## Polar metabolites in the medium of uninfected human erythrocyte cultures (targeted LC-MS, negative mode)

Human erythrocytes were kept in RPMI 1640 medium with 10% human serum and hypoxanthine, the standard conditions for growing Babesia divergens, but without the parasite. The culture supernatant was cleared by centrifugation and extracted, and nucleotides, vitamins, sugars and organic acids were measured by targeted LC-MS/MS.

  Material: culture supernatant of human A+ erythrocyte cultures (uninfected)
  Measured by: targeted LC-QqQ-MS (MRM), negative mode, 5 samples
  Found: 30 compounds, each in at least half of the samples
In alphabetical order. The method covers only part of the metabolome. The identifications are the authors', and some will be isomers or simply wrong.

  2'-Deoxycytidine 5'-monophosphate
  3-Methylglutaric acid
  4-Hydroxyphenylpyruvic acid
  4-Pyridoxic acid
  5'-Methylthioadenosine
  Cellobiose or Maltose
  Cyclic AMP
  Dihydroorotic acid
  Glutathione disulfide
  Homocitric acid
  Indole-3-acetic acid
  Indoline carboxylic acid
  Kynurenine
  Malonic acid
  Mannose or Sorbose
  myo-Inositol
  N-Acetylneuraminic acid
  Nicotinic acid
  o-Hydroxyhippuric acid
  Orotic acid
  Pantothenic acid
  Pentose
  Ribitol or Arabitol or Xylitol
  Riboflavin
  S-Adenosylhomocysteine
  Taurine
  Taurocholic acid
  TDP
  Uridine
  Xanthosine

The medium contains human serum, which accounts for metabolites such as taurocholic acid and kynurenine.